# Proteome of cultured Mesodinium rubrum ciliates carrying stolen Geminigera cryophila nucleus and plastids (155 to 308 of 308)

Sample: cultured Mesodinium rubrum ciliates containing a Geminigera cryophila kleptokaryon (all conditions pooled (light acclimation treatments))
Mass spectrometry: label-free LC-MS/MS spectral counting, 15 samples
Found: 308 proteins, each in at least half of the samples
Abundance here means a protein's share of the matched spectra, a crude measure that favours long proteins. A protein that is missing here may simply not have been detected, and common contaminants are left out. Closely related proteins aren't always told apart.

symbol,accession,description,matched_species,share (ppm),seen_in
tufA,D2WLI9,"Elongation factor Tu, apicoplast",Mesodinium rubrum,1200,14/15
GUITHDRAFT_71272,L1JBG7,"Short-chain specific acyl-CoA dehydrogenase, mitochondrial",Guillardia theta,1200,14/15
GUITHDRAFT_153631,L1J2C8,Dihydrolipoyl dehydrogenase,Guillardia theta,1200,14/15
SAR1A,O04834,Small COPII coat GTPase SAR1A,Arabidopsis thaliana,1200,15/15
GUITHDRAFT_91995,L1JYM8,Uncharacterized protein,Guillardia theta,1200,13/15
RPS14e,L1K004,"Small subunit ribosomal protein S14e, cytoplasmic",Guillardia theta,1200,14/15
nad7,A0A2P1E6L8,NADH dehydrogenase subunit 7,Teleaulax amphioxeia,1200,11/15
rpoB,A3V379,DNA-directed RNA polymerase subunit beta,Yoonia vestfoldensis,1200,10/15
GUITHDRAFT_151175,L1JQZ2,Histone H2B,Guillardia theta,1200,10/15
RPL10e,L1JQW6,"Large subunit ribosomal protein L10e, cytoplasmic",Guillardia theta,1200,12/15
GUITHDRAFT_152133,L1JG01,3-deoxy-7-phosphoheptulonate synthase,Guillardia theta,1200,13/15
A0A0C3SG15,A0A0C3SG15,Protein Cpn60,Guillardia theta,1200,14/15
RPS13e,L1JLD0,"Small subunit ribosomal protein S13e, cytoplasmic",Guillardia theta,1200,13/15
GUITHDRAFT_160911,L1K026,Delta-aminolevulinic acid dehydratase,Guillardia theta,1200,14/15
HSPA8,O73885,Heat shock cognate 71 kDa protein,Gallus gallus,1200,9/15
GUITHDRAFT_160011,L1IUE6,Serine hydroxymethyltransferase,Guillardia theta,1200,15/15
GUITHDRAFT_155253,L1IJR9,Calreticulin,Guillardia theta,1200,14/15
GUITHDRAFT_77246,L1IRA6,Uridine 5'-monophosphate synthase,Guillardia theta,1200,14/15
nad10,A0A2P1E6M4,NADH dehydrogenase subunit 10,Teleaulax amphioxeia,1100,13/15
GUITHDRAFT_136466,L1JKH1,Calcium-transporting ATPase,Guillardia theta,1100,14/15
GUITHDRAFT_157428,L1JM17,GMP synthase (glutamine-hydrolyzing),Guillardia theta,1100,14/15
GUITHDRAFT_75469,L1IWN4,ATP-dependent Clp protease proteolytic subunit,Guillardia theta,1100,12/15
HSP70er.2,L1J0D3,"Heat shock protein 70, ER luminal",Guillardia theta,1100,12/15
GUITHDRAFT_86912,L1JB89,Proteasome subunit alpha type,Guillardia theta,1100,15/15
GUITHDRAFT_164051,L1J3B8,Peptidyl-prolyl cis-trans isomerase,Guillardia theta,1100,14/15
EIF6,L1K0B2,Eukaryotic translation initiation factor 6,Guillardia theta,1100,12/15
GUITHDRAFT_160248,L1IDT9,ABC transporter domain-containing protein,Guillardia theta,1100,13/15
GUITHDRAFT_159960,L1IWD0,Tryptophan synthase,Guillardia theta,1000,14/15
GUITHDRAFT_132604,L1K0Y1,phosphoserine phosphatase,Guillardia theta,1000,14/15
P97A,L1JQW0,Transitional endoplasmic reticulum ATPase A,Guillardia theta,1000,13/15
GUITHDRAFT_150937,L1JSY9,Cytochrome c domain-containing protein,Guillardia theta,1000,13/15
GUITHDRAFT_105170,L1JLN2,phosphoenolpyruvate carboxylase,Guillardia theta,1000,14/15
secA,A0A0H4SLR5,Protein translocase subunit SecA,Teleaulax amphioxeia,1000,10/15
psbH,P51325,Photosystem II reaction center protein H,Porphyra purpurea,1000,15/15
RPS20e,L1J2X5,Small ribosomal subunit protein uS10,Guillardia theta,990,12/15
CCT7,L1I8P8,T-complex protein 1 subunit eta,Guillardia theta,990,14/15
GUITHDRAFT_92876,L1JRN6,non-specific serine/threonine protein kinase,Guillardia theta,980,11/15
GUITHDRAFT_159488,L1JJI2,Acetohydroxy-acid reductoisomerase,Guillardia theta,960,12/15
GUITHDRAFT_66444,L1JQY0,aspartate--tRNA ligase,Guillardia theta,960,12/15
rps2,A0A0H4SLX5,Small ribosomal subunit protein uS2c,Teleaulax amphioxeia,950,8/15
rpsD,A3V1F8,Small ribosomal subunit protein uS4,Yoonia vestfoldensis,950,11/15
GUITHDRAFT_98395,L1IAN1,Pyruvate kinase,Guillardia theta,940,14/15
GUITHDRAFT_160304,L1I9S7,Translocon Sec61/SecY plug domain-containing protein,Guillardia theta,940,12/15
GUITHDRAFT_101689,L1JWE0,Pyruvate kinase,Guillardia theta,920,9/15
GUITHDRAFT_95428,L1J586,Pyruvate dehydrogenase E1 component subunit alpha,Guillardia theta,920,9/15
GUITHDRAFT_95885,L1J0C3,Proteasome subunit alpha type,Guillardia theta,910,12/15
GUITHDRAFT_66997,L1JQ19,Nop domain-containing protein,Guillardia theta,910,15/15
GUITHDRAFT_159042,L1I6J1,Cystathionine gamma-synthase,Guillardia theta,910,11/15
RPL3e,L1JJI8,"Large subunit ribosomal protein L3e, cytoplasmic",Guillardia theta,890,12/15
RPL11e,L1JG94,"Large subunit ribosomal protein L11e, cytoplasmic",Guillardia theta,890,13/15
A0A1Y0EF42,A0A1Y0EF42,Malate dehydrogenase,Yoonia vestfoldensis,880,11/15
GUITHDRAFT_89799,L1IM03,Uncharacterized protein,Guillardia theta,870,13/15
SKA53_13183,A3V361,Electron transfer flavoprotein subunit alpha,Yoonia vestfoldensis,870,11/15
GUITHDRAFT_145095,L1INC9,H(+)-exporting diphosphatase,Guillardia theta,860,13/15
A0A1Y0EA07,A0A1Y0EA07,Nopaline-binding periplasmic protein,Yoonia vestfoldensis,860,8/15
GUITHDRAFT_159913,L1IYH2,Amidophosphoribosyltransferase,Guillardia theta,860,13/15
CCT3,Q84WV1,T-complex protein 1 subunit gamma,Arabidopsis thaliana,850,12/15
GUITHDRAFT_86502,L1JFB8,Ornithine aminotransferase,Guillardia theta,840,13/15
psbD,P51357,Photosystem II D2 protein,Porphyra purpurea,840,9/15
rplN,Q15X63,Large ribosomal subunit protein uL14,Pseudoalteromonas atlantica,820,10/15
GUITHDRAFT_88140,L1J1G4,coproporphyrinogen oxidase,Guillardia theta,810,11/15
ARF1,P36397,ADP-ribosylation factor 1,Arabidopsis thaliana,790,10/15
GUITHDRAFT_95536,L1J2M8,Transketolase-like pyrimidine-binding domain-containing protein,Guillardia theta,770,12/15
GUITHDRAFT_153138,L1J7E9,Uncharacterized protein,Guillardia theta,770,11/15
GUITHDRAFT_159012,L1I7V4,"Succinate dehydrogenase [ubiquinone] iron-sulfur subunit, mitochondrial",Guillardia theta,760,13/15
GUITHDRAFT_166939,L1I5N1,Histidine kinase/HSP90-like ATPase domain-containing protein,Guillardia theta,740,11/15
GUITHDRAFT_92507,L1JUB8,3-isopropylmalate dehydratase,Guillardia theta,720,14/15
GUITHDRAFT_154199,L1IWQ6,"26S proteasome regulatory complex, ATPase RPT4",Guillardia theta,710,11/15
GUITHDRAFT_160331,L1I8U0,"Pyruvate, phosphate dikinase",Guillardia theta,710,9/15
RH30,Q8W4R3,DEAD-box ATP-dependent RNA helicase 30,Arabidopsis thaliana,710,12/15
GUITHDRAFT_191975,L1IMD9,dihydroxy-acid dehydratase,Guillardia theta,700,13/15
GUITHDRAFT_164178,L1J1X8,Cytochrome c domain-containing protein,Guillardia theta,700,13/15
GUITHDRAFT_74893,L1IYE4,Nucleolar protein 56,Guillardia theta,690,12/15
RPL27e,L1JNU8,60S ribosomal protein L27,Guillardia theta,690,10/15
Lhcr15,L1JJW4,Light-harvesting Chl a protein 15,Guillardia theta,690,11/15
GUITHDRAFT_87252,L1J8D1,Ubiquitin-like domain-containing protein,Guillardia theta,680,11/15
bip1,P36604,Endoplasmic reticulum chaperone BiP,Schizosaccharomyces pombe,680,13/15
GUITHDRAFT_159164,L1K0R3,Rab GDP dissociation inhibitor,Guillardia theta,670,10/15
GUITHDRAFT_156106,L1IAM4,Prohibitin,Guillardia theta,670,10/15
GUITHDRAFT_79857,L1IH70,Importin subunit alpha,Guillardia theta,670,10/15
A0A0C3SG72,A0A0C3SG72,"Envelope membrane protein, chloroplastic",Guillardia theta,660,13/15
GUITHDRAFT_149882,L1K3C5,Uncharacterized protein,Guillardia theta,660,10/15
GUITHDRAFT_166641,L1IA42,Uncharacterized protein,Guillardia theta,660,11/15
GUITHDRAFT_155759,L1IEU9,Tubulin beta chain,Guillardia theta,660,8/15
GUITHDRAFT_97763,L1IIH3,Methyltransferase domain-containing protein,Guillardia theta,650,10/15
A0A1Y0EG00,A0A1Y0EG00,DNA-directed RNA polymerase subunit alpha,Yoonia vestfoldensis,650,8/15
A0A1Y0E829,A0A1Y0E829,Small ribosomal subunit protein uS10,Yoonia vestfoldensis,650,10/15
HTR4,P59169,Histone H3.3,Arabidopsis thaliana,640,9/15
GUITHDRAFT_162740,L1JG50,hydroxymethylbilane synthase,Guillardia theta,640,10/15
rplO,A0A1Y0EFE3,Large ribosomal subunit protein uL15,Yoonia vestfoldensis,640,8/15
GUITHDRAFT_164776,L1IV13,xanthine dehydrogenase,Guillardia theta,630,11/15
GUITHDRAFT_166203,L1IEJ5,Phosphoglycerate kinase,Guillardia theta,630,10/15
RPS15Ae,L1JCY6,"Small subunit ribosomal protein S15Ae, cytoplasmic",Guillardia theta,610,11/15
GUITHDRAFT_100928,L1JYQ5,Uncharacterized protein,Guillardia theta,610,11/15
RBCS,A0A0C3SG51,"Ribulose bisphosphate carboxylase small subunit, chloroplastic",Guillardia theta,610,9/15
A0A9R1WSZ9,A0A9R1WSZ9,Uncharacterized protein,Lactuca sativa,610,11/15
GUITHDRAFT_113578,L1IW84,Acyl-coenzyme A dehydrogenase,Guillardia theta,600,9/15
rps3,A0A0H4T384,Small ribosomal subunit protein uS3c,Teleaulax amphioxeia,600,8/15
GUITHDRAFT_96348,L1IVQ3,Autophagy-related protein,Guillardia theta,590,11/15
RPS24e,L1ITS3,"Small subunit ribosomal protein S24e, cytoplasmic",Guillardia theta,580,11/15
GUITHDRAFT_84453,L1JYS0,Isocitrate dehydrogenase (NADP(+)),Guillardia theta,570,9/15
UBA1-1,L1IE57,E1 ubiquitin-activating enzyme,Guillardia theta,560,10/15
GUITHDRAFT_159083,L1K458,Proteasome subunit alpha type,Guillardia theta,550,9/15
rpoB,A0A0H4SM89,DNA-directed RNA polymerase subunit beta,Teleaulax amphioxeia,550,9/15
GUITHDRAFT_87963,L1J3Y8,histidine--tRNA ligase,Guillardia theta,550,11/15
GUITHDRAFT_157063,L1JVP8,NAD-dependent epimerase/dehydratase domain-containing protein,Guillardia theta,550,10/15
GUITHDRAFT_74102,L1J1H5,phenylalanine--tRNA ligase,Guillardia theta,540,11/15
GUITHDRAFT_162724,L1JHC7,Small ribosomal subunit protein eS1,Guillardia theta,540,10/15
GUITHDRAFT_70091,L1JFT2,"26S proteasome regulatory complex, ATPase RPT3",Guillardia theta,540,9/15
GUITHDRAFT_94570,L1JCA8,Thioredoxin domain-containing protein,Guillardia theta,540,11/15
IV203_003508,A0A9K3L276,T-complex protein 1 subunit alpha,Nitzschia inconspicua,530,8/15
TEF-C,P50256,Elongation factor 1-alpha C,Porphyra purpurea,530,10/15
GUITHDRAFT_96465,L1IW94,Isocitrate lyase,Guillardia theta,520,9/15
IV203_034778,A0A9K3PTY2,Adenosylhomocysteinase,Nitzschia inconspicua,510,10/15
GUITHDRAFT_158687,L1IJD4,Cullin family profile domain-containing protein,Guillardia theta,500,10/15
petD,A0A0H4T2S8,Cytochrome b6-f complex subunit 4,Teleaulax amphioxeia,490,9/15
GUITHDRAFT_175416,L1IEN5,small monomeric GTPase,Guillardia theta,490,10/15
rpoC2,A0A0H4T317,DNA-directed RNA polymerase,Teleaulax amphioxeia,470,8/15
RPL38e_1,L1JYJ2,"Large subunit ribosomal protein L38e_1, cytoplasmic",Guillardia theta,470,9/15
Rpt6,O18413,26S proteasome regulatory subunit 8,Drosophila melanogaster,470,9/15
GUITHDRAFT_164246,L1J190,ABC1 atypical kinase-like domain-containing protein,Guillardia theta,450,9/15
GUITHDRAFT_106941,L1JER0,HSP70-like protein,Guillardia theta,450,10/15
rps11,A0A0H4SM34,Small ribosomal subunit protein uS11c,Teleaulax amphioxeia,450,8/15
GUITHDRAFT_77982,L1IND7,Adenylate kinase active site lid domain-containing protein,Guillardia theta,440,8/15
RPT6A,Q9C5U3,26S proteasome regulatory subunit 8 homolog A,Arabidopsis thaliana,440,10/15
GLU1,Q9ZNZ7,"Ferredoxin-dependent glutamate synthase 1, chloroplastic/mitochondrial",Arabidopsis thaliana,440,9/15
BU14_1573s0001,A0A1X6NLB7,Cytosol aminopeptidase domain-containing protein,Porphyra umbilicalis,430,8/15
recA,A0A081D6Y3,Protein RecA,Nonlabens ulvanivorans,430,8/15
GUITHDRAFT_157624,L1JGA4,Acetyl-coenzyme A synthetase,Guillardia theta,430,9/15
RPS26e,L1J7A8,40S ribosomal protein S26,Guillardia theta,420,8/15
GUITHDRAFT_154814,L1IQJ3,Proteasome subunit beta,Guillardia theta,420,9/15
BU14_0052s0080,A0A1X6PI05,AAA+ ATPase domain-containing protein,Porphyra umbilicalis,420,8/15
RPL13e,L1K241,60S ribosomal protein L13,Guillardia theta,410,8/15
GUITHDRAFT_84416,L1JZ60,Glycerol-3-phosphate dehydrogenase,Guillardia theta,400,9/15
minD,A0A0H4SLR0,Putative septum site-determining protein MinD,Teleaulax amphioxeia,390,8/15
GUITHDRAFT_157347,L1JPE3,Uncharacterized protein,Guillardia theta,390,8/15
GUITHDRAFT_152377,L1JEC8,Peptide chain release factor 1,Guillardia theta,390,9/15
gmpr-1,O16294,GMP reductase,Caenorhabditis elegans,380,9/15
GUITHDRAFT_88532,L1IY35,PDZ domain-containing protein,Guillardia theta,380,8/15
dnaK,H5T8V0,Chaperone protein DnaK,Glaciecola punicea,380,8/15
GUITHDRAFT_76979,L1ISA1,J domain-containing protein,Guillardia theta,370,8/15
GUITHDRAFT_52948,L1JW95,3-phosphoglycerate dehydrogenase,Guillardia theta,370,8/15
GUITHDRAFT_68151,L1JKC6,Arginosuccinase,Guillardia theta,360,8/15
GUITHDRAFT_89936,L1IKB3,cyclin-dependent kinase,Guillardia theta,350,8/15
GUITHDRAFT_93029,L1JPP2,"Probable threonine--tRNA ligase, cytoplasmic",Guillardia theta,340,8/15
GUITHDRAFT_159596,L1JFT9,Uncharacterized protein,Guillardia theta,340,8/15
GUITHDRAFT_149826,L1K416,fructose-bisphosphate aldolase,Guillardia theta,340,8/15
GUITHDRAFT_166345,L1IDL7,Phosphoglucomutase,Guillardia theta,340,8/15
PAE1,O81149,Proteasome subunit alpha type-5-A,Arabidopsis thaliana,330,8/15
A3V4T7,A3V4T7,Nitrogen regulatory protein P-II,Yoonia vestfoldensis,330,8/15
GUITHDRAFT_95780,L1J233,protein-synthesizing GTPase,Guillardia theta,320,8/15
RPL35e_1,L1JVR2,"Large subunit ribosomal protein L35e_1, cytoplasmic",Guillardia theta,310,8/15
GUITHDRAFT_158244,L1IY12,Phosphoglycolate phosphatase,Guillardia theta,300,8/15
GUITHDRAFT_83724,L1K3Q4,Peptidase M16C associated domain-containing protein,Guillardia theta,300,8/15